## Homo sapiens NFATC2 Nuclear factor of activated T-cells, cytoplasmic 2

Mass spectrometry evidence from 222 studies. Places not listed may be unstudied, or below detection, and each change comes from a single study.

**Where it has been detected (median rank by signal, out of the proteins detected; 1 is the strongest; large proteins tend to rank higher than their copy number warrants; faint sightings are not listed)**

* RC-K8 cells | rank 670 of 7800 (1 study)
* kidney cortex | rank 270 of 960 (1 study)
* CD8+ CAR-T cells | rank 890 of 6400 (1 study)
* CD4+CCR6+ T cells | rank 910 of 5000 (1 study)
* CD4+ T cells | rank 1200 of 7700 (3 studies, 590 to 1300)
* memory T cells | rank 1200 of 5500 (1 study)
* Patu-T cells | rank 940 of 2800 (1 study)
* CD3+ T cells | rank 1000 of 3100 (1 study)
* B cells | rank 1300 of 4400 (2 studies)
* naive T cells | rank 1400 of 5400 (1 study)
* spleen | rank 1100 of 3200 (1 study)
* CD8+ T cells | rank 980 of 2400 (2 studies, 640 to 1300)
* induced regulatory T cells | rank 1200 of 3500 (1 study)
* chronic lymphocytic leukemia cells | rank 1300 of 4000 (2 studies, 720 to 1900)
* NCI-H929 cells | rank 2000 of 8500 (1 study)
* HMy2.C1R cells | rank 1900 of 7700 (1 study)
* iPSC-derived microglia | rank 1800 of 6500 (3 studies, 1000 to 2800)
* MD55A3 cells | rank 2000 of 7700 (1 study)
* iPSC-derived macrophages | rank 2000 of 7200 (2 studies, 1900 to 2100)
* conventional CD4+ T cells | rank 1300 of 3000 (1 study)
* KG-1a cells | rank 1800 of 6000 (1 study)
* JJN-3 cells | rank 2200 of 8400 (1 study)
* peripheral blood mononuclear cells | rank 1900 of 5900 (5 studies, 730 to 2500)
* naive B cells | rank 1400 of 3300 (2 studies, 740 to 2100)
* T cells | rank 1600 of 3900 (6 studies, 680 to 2300)
* bone marrow plasma cells | rank 1700 of 4400 (2 studies, 1700 to 1800)
* regulatory T cells | rank 1500 of 3100 (1 study)
* CD34+ hematopoietic stem/progenitor cells | rank 2200 of 7000 (1 study)
* activated CD4+ T cells | rank 1600 of 3400 (1 study)
* colon | rank 2100 of 5800 (2 studies, 1500 to 2700)
* tonsil | rank 1900 of 5000 (1 study)
* KG-1 cells | rank 2200 of 6000 (1 study)
* T2 cells | rank 2000 of 4700 (1 study)
* Caco-2 cells | rank 2100 of 4900 (4 studies, 1300 to 4800)
* OPM-2 cells | rank 2800 of 8100 (1 study)
* SeAx cells | rank 1800 of 3500 (1 study)
* CD8+ T cell clones | rank 1700 of 2800 (1 study)
* SKM-1 cells | rank 2500 of 6000 (1 study)
* Burkitt lymphoma tumor | rank 2200 of 4900 (1 study)
* SW480 cells | rank 3100 of 8800 (2 studies, 2000 to 4100)
* MM.1S cells | rank 2500 of 6100 (6 studies, 1700 to 2900)
* LP-1 cells | rank 2900 of 8100 (1 study)
* SK-MEL-28 cells | rank 3400 of 11000 (1 study)
* H441 cells | rank 2900 of 7700 (2 studies, 2700 to 3100)
* SD-1 cells | rank 2500 of 5700 (1 study)
* placental villi | rank 1900 of 3200 (1 study)
* PLB-985 cells | rank 2600 of 5900 (1 study)
* placental villi (Homo sapiens with Zika virus) | rank 1900 of 3200 (1 study)
* skin mast cells | rank 1800 of 2900 (1 study)
* SET-2 cells | rank 2600 of 5900 (1 study)
* mobilized peripheral blood CD34+ cells | rank 3200 of 8300 (1 study)
* AMO-1 cells | rank 2300 of 3900 (2 studies, 1500 to 3100)
* cartilage chondrocytes | rank 2000 of 3100 (1 study)
* KMS-34 cells | rank 2500 of 4700 (1 study)
* MDA-MB-231 cells | rank 2800 of 5800 (12 studies, middle half 2200 to 3400)
* NB4 cells | rank 2700 of 4900 (2 studies, 2400 to 2900)
* Ramos cells | rank 2900 of 5500 (4 studies, 1600 to 4100)
* KBM-7 cells | rank 3400 of 7500 (1 study)
* hematopoietic stem cells | rank 2300 of 3500 (1 study)
* MOLT-4 cells | rank 2800 of 5000 (1 study)
* U2OS cells | rank 3700 of 8800 (2 studies, 720 to 6700)
* WM239A cells | rank 3400 of 7200 (1 study)
* NCI-H1568 cells | rank 3400 of 7200 (1 study)
* CD4+ CAR-T cells | rank 2900 of 5100 (1 study)
* peripheral blood leukocytes | rank 2600 of 4100 (1 study)
* ME-1 cells | rank 3100 of 5800 (1 study)
* THP-1 macrophages (Homo sapiens with Vaccinia virus) | rank 3500 of 7200 (1 study)
* skin-derived mast cells | rank 2700 of 4100 (1 study)
* placenta barrier model | rank 3600 of 7000 (1 study)
* melanoma | rank 3700 of 7300 (1 study)
* K562 cells | rank 3600 of 7100 (11 studies, middle half 3100 to 3700)
* Caco-2 cells (Homo sapiens with Severe acute respiratory syndrome coronavirus 2) | rank 3100 of 5100 (4 studies, 2200 to 4900)
* A375 cells | rank 3700 of 7400 (6 studies, 2700 to 4200)
* Calu-3 cells | rank 3700 of 7400 (2 studies, 2700 to 4700)
* RPMI-8226 cells | rank 3400 of 6200 (2 studies, 2200 to 4600)
* MDA-MB-468 cells | rank 4100 of 8800 (2 studies, 4000 to 4200)
* pancreatic tumor | rank 4000 of 8200 (2 studies, 3700 to 4300)
* luminal progenitor cells | rank 3400 of 5800 (1 study)
* MCF-7 cells | rank 3600 of 6400 (7 studies, 2900 to 5000)
* head and neck squamous cell carcinoma tumor | rank 4400 of 9200 (1 study)
* articular chondrocytes | rank 3900 of 7200 (1 study)
* MFM223 and MDA-MB-231 cells | rank 3800 of 6900 (1 study)
* tumor | rank 3700 of 6200 (1 study)
* Calu-3 cells (Homo sapiens with Severe acute respiratory syndrome coronavirus 2) | rank 4000 of 7400 (3 studies, 2600 to 4800)
* THP-1 cells | rank 3700 of 6200 (6 studies, 1400 to 4500)
* pancreatic neuroendocrine neoplasm | rank 3900 of 7000 (1 study)
* T-ALL cells | rank 4100 of 7500 (1 study)
* RS4;11 cells | rank 3700 of 5800 (1 study)
* microglia | rank 4100 of 7200 (1 study)
* Hs 578T cells | rank 3600 of 5500 (1 study)
* medulloblastoma | rank 4100 of 7200 (1 study)
* thoracic aorta | rank 4000 of 6800 (1 study)
* HepG2 cells | rank 4300 of 8000 (8 studies, middle half 3800 to 4700)
* OE33 cells | rank 3600 of 5500 (1 study)
* endothelial colony forming cells | rank 4400 of 8300 (1 study)
* HT-1080 cells | rank 4500 of 8200 (1 study)
* AsPC-1 cells | rank 4000 of 6700 (1 study)
* PC-3 cells | rank 4300 of 7500 (1 study)
* Jurkat cells | rank 4300 of 7500 (7 studies, 3200 to 5700)
* H460 cells | rank 4100 of 6500 (1 study)
* synovial membrane | rank 4200 of 7000 (1 study)
* jejunal enterocytes | rank 4000 of 6200 (1 study)
* HCCLM3 cells | rank 3900 of 5800 (1 study)
* UT-7 cells | rank 3900 of 5900 (1 study)
* JeKo-1 cells | rank 3800 of 5500 (1 study)
* leukemic stem/progenitor cells | rank 4500 of 7800 (1 study)
* THP-1 macrophages | rank 3800 of 5500 (3 studies, 3500 to 3900)
* blood outgrowth endothelial cells | rank 4700 of 8300 (1 study)
* MM6 cells | rank 3900 of 5900 (1 study)
* pleura | rank 3800 of 5500 (1 study)
* dermal microvascular endothelial cells | rank 4100 of 6500 (1 study)
* HUVEC | rank 4800 of 8500 (1 study)
* K029A cells | rank 4100 of 6300 (1 study)
* Huh7 cells | rank 4800 of 8500 (4 studies, 4000 to 5300)
* peripheral blood leukemia cells | rank 4000 of 5800 (1 study)
* MelJuSo cells | rank 4300 of 6700 (1 study)
* NALM-6 cells | rank 4800 of 8100 (1 study)
* vertebra | rank 4000 of 5700 (1 study)
* VL-17A cells | rank 4200 of 6100 (1 study)
* cardiac endothelial cells | rank 4900 of 8400 (1 study)
* kidney endothelial cells | rank 4900 of 8500 (1 study)
* HCT116 cells | rank 5300 of 9900 (2 studies, 4700 to 6000)
* 1321N1 cells | rank 5600 of 11000 (1 study)
* jejunal mucosa | rank 4400 of 6400 (1 study)
* lymphoma cell lines | rank 5200 of 9100 (1 study)
* colorectal tumor | rank 5400 of 10000 (1 study)
* SEM cells | rank 4900 of 8100 (1 study)
* Huh7 cells (Homo sapiens with SARS coronavirus) | rank 4400 of 6500 (1 study)
* liver endothelial cells | rank 5000 of 8400 (1 study)
* Huh7 cells (Homo sapiens with MERS coronavirus) | rank 4500 of 6900 (1 study)
* ovarian tumor | rank 4800 of 7300 (1 study)
* SU.86.86 cells | rank 5000 of 7900 (1 study)
* trophectoderm-like cells | rank 5200 of 8600 (1 study)
* lung | rank 5500 of 9800 (2 studies, 4900 to 6200)
* PANC-1 cells | rank 5200 of 8600 (1 study)
* lung endothelial cells | rank 5200 of 8500 (1 study)
* MCF7 and T47D cells | rank 4900 of 7400 (1 study)
* LM2 cells | rank 5000 of 7400 (1 study)
* HEK293 cells | rank 5900 of 9900 (2 studies, 5600 to 6100)
* lentoid bodies | rank 5700 of 8700 (1 study)
* COR-L24 cells | rank 5900 of 8500 (1 study)
* brain endothelial cells | rank 5900 of 8500 (1 study)

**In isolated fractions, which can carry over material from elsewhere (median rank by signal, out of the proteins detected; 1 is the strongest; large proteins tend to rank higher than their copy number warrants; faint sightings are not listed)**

* HL-60 cells, nucleus | rank 390 of 1300 (1 study)
* KBM-7 cells, chromatin | rank 950 of 3200 (1 study)
* cerebral cortex, microvessels | rank 1700 of 6100 (1 study)

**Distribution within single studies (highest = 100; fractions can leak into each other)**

* haematopoietic and lymphoid cancer cell lines 100, skin cancer cell lines 43, stomach cancer cell lines 30, pancreas cancer cell lines 22, down to autonomic ganglia cancer cell lines 10
* MCF7 cells 100, HCC1937 cells 95, HCC70 cells 83, SK-BR-3 cells 70, down to HCC1187 cells 41
* HCC1143 cells 100, MCF7 cells 87, SUM149PT cells 48, HCC38 cells 47, down to HCC1419 cells 28
* Kupffer cells 100, hepatocytes 5
* KG-1a cells 100, KG-1 cells 71, SKM-1 cells 62, SD-1 cells 55, down to MV4-11 cells 5
* SK-MEL-1 cells 100, A375 cells 67, SK-MEL-3 cells 57, SH-4 cells 23, down to G-361 cells 4
* TALL-104 cells 100, CCRF-SB cells 59, MN-60 cells 56, COG-LL-394h cells 55, down to KARPAS-45 cells 17
* NOMO-1 cells 100, MOLM-16 cells 35, K562 cells 25

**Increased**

* human induced pluripotent stem cells differentiated into keratinocytes in culture | day 17 of differentiation vs day 0 | 4.2x (n=5)
* human K029A melanoma cells | chronic BRAF-inhibitor resistant vs parental, both DMSO-treated | 2.2x (n=3)
* chronically BRAF-inhibitor adapted human K029A melanoma cells | pitavastatin (24 h) vs DMSO, in LacZ-expressing cells | 1.5x (n=3)
* liver tissue from patients with hepatocellular carcinoma | hepatocellular carcinoma tumor vs adjacent non-tumor tissue | 1.5x (n=124)
* human MCF-7 breast cancer cells | FGF2 (24 h) vs control | quantified only in FGF2 24 h (n=3)
* human MDA-MB-231 breast cancer cells vs human MCF-10A breast epithelial cells | MDA-MB-231 triple-negative breast cancer cells vs non-tumorigenic MCF-10A cells | 2.8x (n=9)
* human PANC-1 pancreatic carcinoma cells | vvDD-IL2 vaccinia virus infection vs mock | 1.3x (n=4)
* human PaTu-8902 pancreatic cancer cells | 5 uM brequinar (7 days) vs DMSO | 1.3x (n=3)
* human PC3 prostate cancer cells vs human RWPE-1 benign prostate epithelial cells | PC3 prostate cancer cells vs benign RWPE-1 cells, both in MEM | 7.3x (n=3)
* PMA-differentiated human THP-1 macrophages | M2-like polarization (IL-4 + IL-13) vs M0 macrophages | 2.1x (n=3)
* human naive pluripotent stem cells differentiated in 2D culture toward trophectoderm | 2% DMSO vs N2B27 medium without DMSO | 1.9x
* tissue-engineered human veins | reconditioning with whole blood vs decellularized | 1.8x (n=15)

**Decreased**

* human A375 melanoma cells | A922500 (DGAT1 inhibitor, 72 h) vs untreated | 1.6x (n=3)
* human A375 melanoma cells | vemurafenib (24 h) vs untreated | 1.7x (n=3)
* human A375 melanoma cells | riboflavin-deficient vs 1 µM riboflavin medium, 96 h | 1.5x (n=5)
* human A375 melanoma cells | riboflavin-deficient vs 1 µM riboflavin medium, 144 h | 1.6x (n=5)
* adrenal gland tissue from children | adrenocortical tumour vs normal adrenal tissue | 1.5x (n=32)
* primary B cells isolated from human peripheral blood and cultured | EBV infection (2 days) vs uninfected | 1.5x (n=3)
* primary B cells isolated from human peripheral blood and cultured | EBV infection (4 days) vs uninfected | 2.2x (n=3)
* primary B cells isolated from human peripheral blood and cultured | EBV infection (7 days) vs uninfected | 2.2x (n=3)
* primary B cells isolated from human peripheral blood and cultured | EBV infection (14 days) vs uninfected | 2.7x (n=3)
* primary B cells isolated from human peripheral blood and cultured | EBV infection (28 days) vs uninfected | 4.1x (n=3)
* chromatin fraction of human BLaER1 cells | 24 h after induction vs uninduced, both DMSO vehicle | quantified only in 0 h DMSO (n=3)
* brain microvessels isolated from post-mortem human cortex | development group (neonates and infants) vs children and adults | 6.3x (n=10)
* FACS-sorted erythroid cells from in vitro differentiation of human CD34+ hematopoietic stem and progenitor cells | orthochromatic stage vs polychromatophilic stage | 1.7x (n=4)
* laser-microdissected epithelial cells from human fallopian tube lesions and high-grade serous carcinoma | invasive carcinoma vs FOXJ1-negative epithelium | 1.8x (n=6)
* human HCC827 lung adenocarcinoma cells | gefitinib-resistant HCC827/GR vs parental HCC827 | 3.1x (n=3)
* human induced pluripotent stem cells 201B7 vs human dermal fibroblasts HDF1388 in culture | iPSC 201B7 vs parental dermal fibroblasts | quantified only in Fibroblasts (n=3)
* human induced pluripotent stem cells differentiated into keratinocytes in culture | passage 0 vs day 17 of differentiation | quantified only in Day 17 (n=5)
* human K562 cells with SNORD98 gene inactivated | PMA vs untreated, in SNORD98-inactivated cells | 1.6x (n=4)
* human K562 chronic myeloid leukemia cells and their imatinib-resistant derivative ImR | imatinib-resistant ImR vs parental K562, both drug-free | 1.6x (n=4)
* human LX2 hepatic stellate cells | A-83-01 vs no inhibitor, both with TGFb | 1.6x (n=3)
* human MCF7 breast cancer cells | STARD7 shRNA knockdown vs control shRNA | 1.9x (n=3)
* human MCF7 breast cancer cells | long-term estrogen-deprived (LTED) vs parental, both serum-starved and unstimulated | 3x (n=3)
* human MCF7 breast cancer cells | long-term estrogen-deprived (LTED) cells in their own estrogen-free medium vs parental cells in normal medium | quantified only in parental (n=3)
* human MDA-MB-231 breast cancer cells | palbociclib (7 days) vs DMSO, in serum-containing medium | 1.8x (n=2)
* human MDA-MB-231 breast cancer cells | palbociclib (7 days) vs DMSO, serum-free medium for the last 24 h | 1.6x (n=3)
* human PaTu-8988T pancreatic cancer cells | 5 uM brequinar (24 h) vs DMSO | 1.4x (n=3)
* in vitro stimulated primary human T cells | chronic vs acute stimulation at day 8 | 1.7x (n=3)
* PMA-differentiated human THP-1 macrophages vs human THP-1 cells | PMA-differentiated M0 macrophages vs undifferentiated THP-1 monocytes | 2.4x (n=3)
* human UM-Chor1 chordoma cells expressing Cas9 | TBXT-inhibiting DARPin D4 vs control DARPin E3_5, both with non-targeting sgRNA | 3.3x (n=3)
* human UM-Chor1 chordoma cells expressing Cas9 | TBXT-inhibiting DARPin D4 vs control DARPin E3_5, both with IGFBP3 knockout | 4x (n=3)

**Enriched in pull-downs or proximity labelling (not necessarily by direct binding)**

* immunoprecipitates from human chronic lymphocytic leukemia cells vs immunoprecipitates from human B-cell lysates | TCL1A antibody pull-down vs IgG isotype control | 13x (n=3)
* anti-His pull-downs from human HEK293T Flp-In T-REx cells after DSP cross-linking and digitonin lysis | AFG3L2 E408Q-His pull-down vs cells without His-tagged bait | 2.4x (n=4)
* RNA-binding protein pull-downs from human Jurkat T cells co-incubated with EVs from RBE cells | EV RNA-tagged pull-down vs control, 1 h co-incubation | 3.1x (n=3)
* streptavidin pull-downs of biotin-labelled proteins from MALT1-knockout Jurkat cells reconstituted with UltraID constructs | UltraID-MALT1 wild type vs UltraID-P2A-MALT1 control | 10x (n=3)
* DNA-bait pull-downs from extracts of human acute leukemia cells | wild-type promoter bait vs mutated promoter bait | 2.5x (n=4)
* BAR pull-downs from human MCF7 cells | ERα BAR vs no-primary-antibody control | 6x (n=3)
* streptavidin pull-downs from human NB4 promyelocytic leukemia cells differentiated with ATRA for 7 days | BirA-KINDLIN3 vs wild type, both with biotin | 3.2x (n=3)
* streptavidin pull-downs of biotinylated proteins from human U87-MG cells expressing doxycycline-induced MX2 constructs with TurboID | MX2-TurboID fusion vs TurboID released from MX2 (T2A control), no interferon | 3.5x (n=4)
* streptavidin pull-downs of biotinylated proteins from human U87-MG cells expressing doxycycline-induced MX2 constructs with TurboID | MX2-TurboID fusion vs TurboID released from MX2 (T2A control), both infected with HSV-1 | 5.1x (n=4)

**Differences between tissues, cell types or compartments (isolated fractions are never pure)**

* Homo sapiens CD4+ T cells | nucleus vs cytosol, resting cells | 2.1x lower (n=3)
* Homo sapiens CD4+ T cells | membrane/organelle fraction vs cytosol, resting cells | 2.8x lower (n=3)
* laser-microdissected epithelial cells from human fallopian tube lesions and high-grade serous carcinoma | FOXJ1-positive vs FOXJ1-negative epithelium | 1.9x higher (n=25)
* Homo sapiens | monocytes vs CD8+ T cells | quantified only in CD8 T cells (n=4)

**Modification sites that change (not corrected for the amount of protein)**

* S217 phosphorylation (Q13469): human ML-1 cells | 10% serum (10 min) vs untreated | 12x lower (n=4)
* S217 phosphorylation (Q13469): human skin-derived mast cells cultured from skin | SCF (30 min) vs untreated | 2.1x lower (n=3)
* S217 phosphorylation (Q13469): human skin-derived mast cells cultured from foreskin tissue | SCF (30 min) vs untreated | 2.1x lower (n=3)
* S221 phosphorylation (Q13469): human BL-2 Burkitt lymphoma cells | 30 min anti-IgM stimulation vs unstimulated, both with DMSO solvent | 1.5x higher (n=2)
* S221 phosphorylation (Q13469): human skin-derived mast cells cultured from skin | SCF (8 min) vs untreated | quantified only in SCF 8 min (n=3)
* S221 phosphorylation (Q13469): human skin-derived mast cells cultured from foreskin tissue | SCF (8 min) vs untreated | quantified only in SCF 8 min (n=3)
* S225 phosphorylation (Q13469): human HepG2 cells | 10% serum (10 min) vs untreated | 2.2x higher (n=4)
* S225 phosphorylation (Q13469): human skin-derived mast cells cultured from skin | SCF (8 min) vs untreated | 11x higher (n=3)
* S225 phosphorylation (Q13469): human skin-derived mast cells cultured from skin | SCF (30 min) vs untreated | 16x higher (n=3)
* S225 phosphorylation (Q13469): human skin-derived mast cells cultured from foreskin tissue | SCF (8 min) vs untreated | 11x higher (n=3)
* S225 phosphorylation (Q13469): human skin-derived mast cells cultured from foreskin tissue | SCF (30 min) vs untreated | 16x higher (n=3)
* S225 phosphorylation (Q13469): human SU-DHL-4 cells | additional 10% serum (10 min) vs untreated | 1.6x higher (n=4)
* S268 phosphorylation (Q13469): human BL-2 Burkitt lymphoma cells | 30 min anti-IgM stimulation vs unstimulated, both with DMSO solvent | 1.3x higher (n=2)
* S326 phosphorylation (Q13469): washed blood platelets from healthy adult volunteers | CRP-XL (10 µg/ml, 5 min) vs resting | 2.8x lower (n=5)
* S326 phosphorylation (Q13469): human primary CD8+ T cells | prostaglandin E2 vs untreated | 5.4x higher (n=5)
* S363 phosphorylation (Q13469): human ML-1 cells | 10% serum (10 min) vs untreated | 6x lower (n=4)
* S363 phosphorylation (Q13469): human skin-derived mast cells cultured from skin | SCF (8 min) vs untreated | 2.8x higher (n=3)
* S363 phosphorylation (Q13469): human skin-derived mast cells cultured from skin | SCF (30 min) vs untreated | 2.8x higher (n=3)
* S363 phosphorylation (Q13469): human skin-derived mast cells cultured from foreskin tissue | SCF (8 min) vs untreated | 2.8x higher (n=3)
* S363 phosphorylation (Q13469): human skin-derived mast cells cultured from foreskin tissue | SCF (30 min) vs untreated | 2.8x higher (n=3)
* S53 phosphorylation (Q13469): human BL-2 Burkitt lymphoma cells | 30 min anti-IgM stimulation vs unstimulated, both with DMSO solvent | 1.4x higher (n=2)
* S53 phosphorylation (Q13469): human PANC-1 pancreatic carcinoma cells | vvDD-IL2 vaccinia virus infection vs mock | 1.3x higher (n=4)
* S53 phosphorylation (Q13469): human skin-derived mast cells cultured from skin | SCF (8 min) vs untreated | quantified only in SCF 8 min (n=3)
* S53 phosphorylation (Q13469): human skin-derived mast cells cultured from skin | SCF (30 min) vs untreated | quantified only in SCF 30 min (n=3)
* S53 phosphorylation (Q13469): human skin-derived mast cells cultured from foreskin tissue | SCF (8 min) vs untreated | quantified only in SCF 8 min (n=3)
* S53 phosphorylation (Q13469): human skin-derived mast cells cultured from foreskin tissue | SCF (30 min) vs untreated | quantified only in SCF 30 min (n=3)
* S73 phosphorylation (Q13469): human HepG2 cells | 10% serum (10 min) vs untreated | 2.7x higher (n=4)
* S737 phosphorylation (Q13469): human NCI-H358 lung cancer cells | MRTX1257 (24 h) vs DMSO | 1.4x lower (n=4)
* S737 phosphorylation (Q13469): human PANC-1 pancreatic carcinoma cells | vvDD-IL2 vaccinia virus infection vs mock | 1.4x higher (n=4)
* S737 phosphorylation (Q13469): human skin-derived mast cells cultured from skin | SCF (8 min) vs untreated | 3.3x higher (n=3)
* S737 phosphorylation (Q13469): human skin-derived mast cells cultured from foreskin tissue | SCF (8 min) vs untreated | 3.3x higher (n=3)
* S757 phosphorylation (Q13469): human MDA-MB-231 breast cancer cells | 500 nM HSND80 (4 h) vs DMSO | 2.1x lower (n=4)
* S759 phosphorylation (Q13469): human MDA-MB-231 breast cancer cells | 500 nM HSND80 (4 h) vs DMSO | 2.1x lower (n=4)
* S856 phosphorylation (Q13469): washed blood platelets from healthy adult volunteers | CRP-XL (10 µg/ml, 5 min) vs resting | 1.9x lower (n=5)
* S856 phosphorylation (Q13469): human Jurkat T cells | activation for 6 h vs unstimulated | 1.8x lower (n=3)
* S856 phosphorylation (Q13469): human Jurkat T cells | activation for 18 h vs unstimulated | 1.7x lower (n=3)
* S856 phosphorylation (Q13469): human ML-1 cells | 10% serum (10 min) vs untreated | 2x lower (n=4)
* S856 phosphorylation (Q13469): human skin-derived mast cells cultured from skin | SCF (8 min) vs untreated | 1.9x lower (n=3)
* S856 phosphorylation (Q13469): human skin-derived mast cells cultured from foreskin tissue | SCF (8 min) vs untreated | 1.9x lower (n=3)
* S859 phosphorylation (Q13469): human Jurkat T cells | activation for 6 h vs unstimulated | 1.8x lower (n=3)
* S859 phosphorylation (Q13469): human OVCAR5 ovarian cancer cells | cisplatin for 24 h vs untreated, V5-CT45 cells | quantified only in CT45 untreated (n=4)
* T116 phosphorylation (Q13469): human BL-2 Burkitt lymphoma cells | 30 min anti-IgM stimulation vs unstimulated, both with DMSO solvent | 1.5x lower (n=2)
* T325 phosphorylation (Q13469): human BL-2 Burkitt lymphoma cells | 30 min anti-IgM stimulation vs unstimulated, both with DMSO solvent | 1.3x lower (n=2)
* T325 phosphorylation (Q13469): washed blood platelets from healthy adult volunteers | CRP-XL (10 µg/ml, 5 min) vs resting | 2.6x lower (n=5)
* T325 phosphorylation (Q13469): human NCI-H358 lung cancer cells | MRTX1257 (24 h) vs DMSO | 1.4x lower (n=4)
* Y752 phosphotyrosine (Q13469): human TMD8 lymphoma cells expressing BTK | BTK L528W vs wild-type BTK, both DMSO-treated | 1.8x higher (n=2)
* Y752 phosphotyrosine (Q13469): human TMD8 lymphoma cells expressing BTK | pirtobrutinib vs DMSO in wild-type BTK cells | 1.6x lower (n=2)
* Y752 phosphotyrosine (Q13469): human TMD8 lymphoma cells expressing BTK | pirtobrutinib vs DMSO in BTK L528W cells | 3.1x lower (n=3)